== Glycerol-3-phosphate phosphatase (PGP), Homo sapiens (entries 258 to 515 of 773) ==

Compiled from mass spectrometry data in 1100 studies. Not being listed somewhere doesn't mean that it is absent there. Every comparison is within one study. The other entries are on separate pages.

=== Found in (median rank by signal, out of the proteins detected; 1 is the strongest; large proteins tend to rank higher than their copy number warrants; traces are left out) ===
H1792 cells — no. 1300 of 2900 (1 study)
stratum corneum — no. 1400 of 3500 (1 study)
LNCaP cells — no. 1900 of 6000 (7 studies, 1100 to 2600)
telencephalic organoids — no. 1900 of 5900 (1 study)
lentoid bodies — no. 2300 of 8700 (1 study)
U2OS cells — no. 1900 of 6400 (15 studies, middle half 1500 to 2400)
mature monocyte-derived dendritic cells (Homo sapiens with human herpesvirus 2) — no. 1500 of 3800 (1 study)
neutrophils — no. 1300 of 2900 (5 studies, 990 to 1500)
PLB-985 cells — no. 1900 of 5900 (1 study)
A549 cells (Homo sapiens with Influenza A virus) — no. 2100 of 7100 (4 studies, 1700 to 2600)
LNCaP-abl cells — no. 1100 of 1900 (1 study)
SK-MEL-147 cells — no. 2200 of 8000 (1 study)
B-ALL cells — no. 1100 of 1800 (1 study)
GAMG cells — no. 2100 of 7000 (2 studies, 1700 to 2400)
Caki-1 cells — no. 1400 of 3400 (1 study)
PL45 cells — no. 1200 of 2500 (1 study)
white matter — no. 1500 of 3600 (3 studies, 1100 to 1700)
hematopoietic stem cells — no. 1500 of 3500 (1 study)
embryoid bodies — no. 2100 of 7200 (1 study)
Hep3B2.1-7 cells — no. 2000 of 6600 (1 study)
Jurkat cells — no. 2000 of 6200 (17 studies, middle half 1700 to 2100)
ChiPS4 cells — no. 1500 of 3900 (1 study)
MDA-MB-468 cells — no. 2000 of 6200 (4 studies, 830 to 3100)
A549-ACE2 cells — no. 1900 of 5700 (3 studies, 1200 to 2100)
monocyte-derived mature dendritic cells (Homo sapiens with Human alphaherpesvirus 2) — no. 1600 of 3900 (1 study)
NB4 cells — no. 1800 of 4900 (2 studies, 1500 to 2000)
SW480 cells — no. 2100 of 6700 (8 studies, middle half 1700 to 2400)
ECRF24 cells — no. 1500 of 3300 (1 study)
mature monocyte-derived dendritic cells — no. 1600 of 3800 (1 study)
Panc 10.05 cells — no. 1900 of 5500 (1 study)
lung microvascular endothelial cells — no. 1700 of 4600 (1 study)
ML-2 cells — no. 1900 of 5800 (1 study)
WI-38 cells — no. 1300 of 2500 (1 study)
skin — no. 1700 of 4700 (3 studies, 1500 to 2400)
AsPC-1 cells — no. 1600 of 4000 (3 studies, 780 to 2500)
OCI-AML5 cells — no. 2000 of 5900 (1 study)
A375 cells — no. 2000 of 6000 (12 studies, middle half 1600 to 2700)
A375R cells — no. 1900 of 5600 (1 study)
low-grade serous ovarian carcinoma cell lines — no. 1900 of 5500 (1 study)
premotor cortex — no. 1600 of 3700 (1 study)
SKOV3-IP1 cells — no. 2000 of 6300 (1 study)
HCCLM3 cells — no. 2000 of 5800 (1 study)
EA.hy926 cells — no. 2300 of 7900 (2 studies, 810 to 3800)
monocyte-derived mature dendritic cells — no. 1600 of 3900 (1 study)
hippocampus — no. 1700 of 4200 (3 studies, 1100 to 2900)
dermal microvascular endothelial cells — no. 2100 of 6700 (2 studies, 2000 to 2200)
leukemic stem/progenitor cells — no. 2300 of 7800 (1 study)
OMM2.5 cells — no. 1500 of 3400 (1 study)
MelJuSo cells — no. 2100 of 6700 (1 study)
HFFF-TERT fibroblasts (Homo sapiens with human cytomegalovirus) — no. 2000 of 5800 (1 study)
HUVEC — no. 2100 of 6300 (6 studies, 1400 to 2500)
liver metastasis — no. 2200 of 7000 (1 study)
T47D cells — no. 1800 of 4800 (7 studies, 800 to 2400)
differentiated neurons — no. 1500 of 3200 (1 study)
kidney tubular epithelial cells — no. 2500 of 9200 (1 study)
SQ20B cells — no. 1500 of 3200 (1 study)
SU-DIPGXIII cells — no. 1300 of 2600 (1 study)
amygdala — no. 1100 of 1700 (1 study)
H1975 cells — no. 1400 of 3000 (1 study)
foreskin fibroblasts — no. 2200 of 7200 (1 study)
kidney organoids — no. 1600 of 3500 (1 study)
SaOS-2 cells — no. 1900 of 5400 (2 studies, 1500 to 2300)
SD-1 cells — no. 2000 of 5700 (1 study)
Huh7 cells (Homo sapiens with Severe acute respiratory syndrome coronavirus 2) — no. 2000 of 5900 (2 studies, 2000 to 2100)
iPSC-derived astrocytes — no. 2200 of 6900 (2 studies, 1600 to 2800)
umbilical vein endothelial cells — no. 2000 of 5600 (4 studies, 1200 to 2500)
KG-1a cells — no. 2000 of 6000 (1 study)
SKM-1 cells — no. 2100 of 6000 (1 study)
JSQ-3 cells — no. 1500 of 3300 (1 study)
SIG-M5 cells — no. 2000 of 5800 (1 study)
OCI-AML3 cells — no. 1700 of 4300 (3 studies, 1700 to 1900)
skin organoid epidermis — no. 2200 of 7100 (1 study)
NALM-6 cells — no. 2400 of 8100 (1 study)
temporal lobe — no. 1600 of 3800 (1 study)
kidney tubules — no. 1900 of 5000 (1 study)
Huh-7 Lunet cells — no. 1400 of 2700 (1 study)
T24 cells — no. 1800 of 4400 (4 studies, 1100 to 2300)
BJ-5ta cells — no. 2100 of 6400 (1 study)
iPSC-derived macrophages — no. 1800 of 4500 (4 studies, 1100 to 2800)
cancer-associated fibroblasts — no. 2200 of 6700 (2 studies, 1700 to 2700)
bone marrow mesenchymal stromal cells — no. 2100 of 5800 (1 study)
BLM cells — no. 2400 of 7700 (1 study)
thrombus — no. 1300 of 2300 (1 study)
right atrial appendage — no. 1700 of 3900 (1 study)
SCC61 cells — no. 1600 of 3300 (1 study)
skull bone marrow — no. 1800 of 4300 (1 study)
subcutaneous adipose tissue — no. 1900 of 4800 (2 studies, 1400 to 2400)
mesenchymal stem cells — no. 2300 of 6900 (2 studies, 2100 to 2400)
cerebellum — no. 1700 of 3700 (5 studies, 1300 to 1800)
MOLT-4 cells — no. 2000 of 5600 (2 studies, 2000 to 2100)
A431/CCKBR cells — no. 1600 of 3500 (1 study)
T-REx-293 cells — no. 2300 of 7100 (2 studies, 2100 to 2500)
HaCaT cells — no. 2100 of 5800 (5 studies, 1500 to 3100)
SNU-387 cells — no. 2200 of 6300 (2 studies, 1600 to 2800)
iPSC-derived neuronal cells — no. 2400 of 7600 (1 study)
KM12 cells — no. 1800 of 4300 (1 study)
HUVEC-CS cells — no. 2100 of 5900 (1 study)
Patu-T cells — no. 1500 of 2800 (1 study)
SUP-T1 cells — no. 1500 of 3100 (1 study)
tumor — no. 2200 of 6200 (1 study)
adipocytes — no. 1700 of 3700 (2 studies, 1600 to 1800)
vertebra — no. 2100 of 5700 (1 study)
RERF-LC-KJ cells — no. 1600 of 3300 (1 study)
EOL-1 cells — no. 2100 of 5900 (1 study)
C1R cells — no. 1300 of 2200 (1 study)
SH-SY5Y cells — no. 2400 of 7500 (12 studies, middle half 2200 to 3200)
HGEK-16 gingival keratinocytes (Homo sapiens with Aggregatibacter actinomycetemcomitans) — no. 1600 of 3300 (1 study)
hepatic progenitor cells — no. 1600 of 3400 (1 study)
stem cell-derived cardiomyocyte aggregates — no. 1800 of 4000 (1 study)
anterior lens capsule — no. 2100 of 5500 (1 study)
synovial fibroblasts — no. 2200 of 6000 (1 study)
lung — no. 2400 of 7300 (4 studies, 1600 to 3100)
iPSC-derived neurons — no. 2400 of 6900 (5 studies, 1600 to 2700)
SW620 cells — no. 2300 of 6700 (4 studies, 1700 to 2800)
KG-1 cells — no. 2200 of 6000 (1 study)
pericytes (Homo sapiens with Severe acute respiratory syndrome coronavirus 2) — no. 2300 of 6500 (1 study)
iPS cells — no. 1900 of 4300 (3 studies, 1800 to 2200)
mobilized peripheral blood CD34+ cells — no. 2600 of 8300 (1 study)
AC16 cells — no. 2300 of 6500 (2 studies, 1900 to 2700)
iPSC-derived myoblasts — no. 2200 of 5700 (1 study)
pericytes (Homo sapiens with Human immunodeficiency virus 1 with Severe acute respiratory syndrome coronavirus 2) — no. 2300 of 6500 (1 study)
HPDE cells — no. 1400 of 2500 (1 study)
U937 cells — no. 2100 of 5400 (6 studies, 1600 to 3200)
WM239A cells — no. 2400 of 7200 (1 study)
ME-1 cells — no. 2200 of 5800 (1 study)
NCI-H23 cells — no. 2100 of 5400 (2 studies, 1000 to 3200)
BJ fibroblasts — no. 1400 of 2500 (1 study)
pericytes — no. 2300 of 6500 (1 study)
dental pulp stem cells — no. 1900 of 4400 (1 study)
skull — no. 2100 of 5100 (1 study)
Hs 766T cells — no. 1400 of 2400 (2 studies)
skin fibroblasts — no. 1900 of 4300 (8 studies, middle half 1700 to 2000)
neural progenitor cells — no. 2500 of 7300 (3 studies, 1400 to 2500)
A549 cells (Homo sapiens with Human adenovirus C serotype 5) — no. 2200 of 5600 (1 study)
HGEK-16 gingival keratinocytes (Homo sapiens with Aggregatibacter aphrophilus) — no. 1700 of 3300 (1 study)
LN-18 cells — no. 1400 of 2300 (1 study)
glioma stem cells — no. 2500 of 7000 (3 studies, 2400 to 2900)
pelvis — no. 2200 of 5400 (1 study)
AML cells — no. 2200 of 5800 (4 studies, 810 to 3900)
intestinal epithelial cell monolayers — no. 2200 of 5500 (1 study)
OCI-AML2 cells — no. 2100 of 5200 (2 studies, 1900 to 2400)
occipital cortex — no. 1800 of 3800 (1 study)
PNT1A cells — no. 2100 of 5300 (1 study)
Ewing sarcoma xenograft tumors (Homo sapiens with Mus musculus) — no. 2200 of 5600 (1 study)
SW48 cells — no. 1700 of 3400 (1 study)
dermal fibroblasts — no. 2200 of 5700 (7 studies, 1800 to 3900)
MAST109 cells — no. 2800 of 8700 (1 study)
MDA-MB-231 cells — no. 2100 of 4900 (29 studies, middle half 1600 to 2400)
organotypic epidermis — no. 2400 of 6700 (1 study)
dorsolateral prefrontal cortex — no. 1600 of 2800 (1 study)
neural stem cell spheroids — no. 1500 of 2600 (1 study)
mesangial cells — no. 2500 of 6800 (1 study)
KMS-34 cells — no. 2000 of 4700 (1 study)
induced neurons — no. 2400 of 6700 (4 studies, 1400 to 4100)
HGEK-16 gingival keratinocytes (Homo sapiens with Aggregatibacter aphrophilus with Aggregatibacter actinomycetemcomitans) — no. 1700 of 3300 (1 study)
naive pluripotent stem cells — no. 1900 of 4300 (1 study)
dermal lymphatic endothelial cells — no. 2000 of 4600 (1 study)
podocytes — no. 1600 of 2900 (1 study)
HMy2.C1R cells — no. 2600 of 7700 (1 study)
A-498 cells — no. 2200 of 5300 (2 studies, 1400 to 2900)
LN-229 cells — no. 1600 of 2900 (1 study)
ovarian tumor — no. 2600 of 7300 (3 studies, 2300 to 3300)
MIA PaCa-2 cells — no. 2300 of 6100 (9 studies, middle half 2100 to 2400)
NCI-H1650 cells — no. 1700 of 3300 (1 study)
KARPAS-45 cells — no. 1700 of 3400 (1 study)
BE(2)-C cells — no. 2600 of 7400 (1 study)
KGN cells — no. 2000 of 4600 (2 studies, 1500 to 2600)
PEER cells — no. 1800 of 3400 (1 study)
kidney tubulointerstitium — no. 2500 of 6800 (1 study)
HMEC-1 cells — no. 1800 of 3300 (1 study)
medulloblastoma tumor — no. 2800 of 8300 (1 study)
internal thoracic artery endothelial cells — no. 1700 of 3000 (1 study)
A549-ACE2 cells (Homo sapiens with Severe acute respiratory syndrome-related coronavirus) — no. 2300 of 5700 (1 study)
endothelial cells — no. 2000 of 4300 (1 study)
HGEK-16 gingival keratinocytes — no. 1700 of 3100 (1 study)
platelets — no. 1800 of 3500 (2 studies, 1700 to 1900)
H4 neuroglioma cells — no. 1800 of 3500 (1 study)
colon cancer cells — no. 2400 of 6100 (1 study)
Mast97 cells — no. 2900 of 8700 (1 study)
activated CD4+ T cells — no. 1800 of 3400 (1 study)
RPE1 cells — no. 1900 of 3800 (4 studies, 1600 to 2900)
MEG-01 cells — no. 2700 of 7300 (2 studies, 2500 to 2800)
SET-2 cells — no. 2400 of 5900 (1 study)
circulating osteoprogenitor cells — no. 1700 of 2900 (1 study)
RCC4 cells — no. 2500 of 6300 (1 study)
U-87 MG cells — no. 2800 of 7900 (2 studies, 1500 to 4100)
synovial membrane — no. 2600 of 7000 (1 study)
differentiated neural progenitor cells — no. 2400 of 5900 (1 study)
LM2 cells — no. 2700 of 7400 (1 study)
MUTZ-3 cells — no. 2000 of 4200 (1 study)
exocrine pancreas — no. 2400 of 5800 (2 studies, 1300 to 3500)
UT-7 cells — no. 2400 of 5900 (1 study)
RS4;11 cells — no. 2400 of 5800 (1 study)
olfactory bulb — no. 1600 of 2700 (1 study)
N/TERT keratinocytes — no. 2200 of 4700 (1 study)
monocytes — no. 1700 of 3000 (3 studies, 1300 to 2000)
induced regulatory T cells — no. 1900 of 3500 (1 study)
cultured cancer cells — no. 2900 of 8300 (1 study)
HFFF-TERT fibroblasts — no. 2600 of 6900 (2 studies, 2600 to 2700)
MOLT-16 cells — no. 1800 of 3400 (1 study)
temporal artery — no. 2100 of 4200 (1 study)
VCaP cells — no. 2500 of 6300 (2 studies, 1700 to 3400)
CD4+CCR6+ T cells — no. 2300 of 5000 (1 study)
H4 cells — no. 2300 of 5100 (1 study)
BT40 cells — no. 2200 of 4600 (1 study)
RD cells — no. 2800 of 7700 (2 studies, 2100 to 3500)
Capan-2 cells — no. 1600 of 2400 (3 studies, 1400 to 2300)
HPAC cells — no. 2500 of 6100 (1 study)
retinal pigment epithelium — no. 2700 of 7100 (1 study)
breast tumor — no. 2200 of 4600 (5 studies, 1600 to 2600)
CCRF-CEM cells — no. 1900 of 3600 (1 study)
colon organoids — no. 2800 of 7500 (1 study)
iPSC-derived cardiomyocytes — no. 2500 of 6000 (7 studies, 750 to 3400)
teratoma — no. 1900 of 3400 (1 study)
AMO-1 cells — no. 2000 of 3900 (2 studies, 1200 to 2900)
HK-2 cells (Homo sapiens with Severe acute respiratory syndrome coronavirus 2) — no. 2200 of 4300 (1 study)
tear fluid — no. 1800 of 3000 (5 studies, 1100 to 1900)
glioblastoma cells — no. 2300 of 5000 (6 studies, 1000 to 3800)
HFF-1 cells — no. 2400 of 5400 (3 studies, 2200 to 2400)
bronchial epithelial cells — no. 2000 of 3600 (2 studies, 1100 to 2800)
uterine fluid — no. 1600 of 2400 (1 study)
EGI-1 cells — no. 2500 of 5800 (1 study)
colon goblet cells — no. 2700 of 6800 (1 study)
Hs 578T cells — no. 2500 of 5500 (1 study)
HFFF-TERT fibroblasts (Homo sapiens with Vaccinia virus) — no. 2800 of 6900 (2 studies, 2700 to 2800)
LNCaP AI cells — no. 2700 of 6700 (1 study)
AC16 cells (Homo sapiens with Severe acute respiratory syndrome coronavirus 2) — no. 2200 of 4400 (1 study)
HEL92.1.7 cells — no. 2600 of 5800 (1 study)
bone marrow plasma cells — no. 2600 of 5900 (1 study)
P12-ICHIKAWA cells — no. 1900 of 3300 (1 study)
JeKo-1 cells — no. 2500 of 5500 (1 study)
A431 cells — no. 2600 of 6200 (4 studies, 1600 to 3500)
COR-L24 cells — no. 3100 of 8500 (1 study)
cardiac fibroblasts — no. 2100 of 3900 (1 study)
iPSC-derived midbrain progenitor cells — no. 2800 of 6700 (1 study)
NCI-H929 cells — no. 3100 of 8500 (1 study)
SU.86.86 cells — no. 3000 of 7900 (1 study)
HLE-B3 cells — no. 2300 of 4600 (1 study)
osteosarcoma cells — no. 2900 of 7100 (1 study)
Kasumi-1 cells — no. 2200 of 4200 (3 studies, 2100 to 3100)
blood platelets — no. 2200 of 4100 (1 study)
2102Ep cells — no. 1900 of 3200 (1 study)
HD-MB03 cells — no. 2200 of 4300 (2 studies, 1800 to 2700)
hepatocyte spheroids — no. 2100 of 3700 (1 study)
Ramos cells — no. 2500 of 5400 (4 studies, 1300 to 3800)
pancreatic cancer cells — no. 2900 of 7000 (2 studies, 2600 to 3200)
HSB-2 cells — no. 2000 of 3300 (1 study)
keratinocytes — no. 2200 of 4000 (5 studies, 1800 to 2400)
anus — no. 1700 of 2600 (1 study)
ovarian clear cell carcinoma cells — no. 2700 of 6100 (1 study)
patient-derived tumoroids — no. 2800 of 6600 (1 study)
MKL-1 cells (Homo sapiens with Merkel cell polyomavirus) — no. 2200 of 3900 (1 study)
THP-1 cells (Homo sapiens with Mycobacterium marinum) — no. 1900 of 3100 (1 study)
hTERT RPE-1 cells — no. 3100 of 7800 (2 studies, 2600 to 3500)
HMC3 cells — no. 3100 of 8100 (2 studies, 1900 to 4400)
ARPE-19 cells — no. 2800 of 6600 (2 studies, 1300 to 4300)
bronchoalveolar lavage fluid — no. 2400 of 4600 (1 study)
MEL202 R625G-DEG cells — no. 3100 of 7900 (1 study)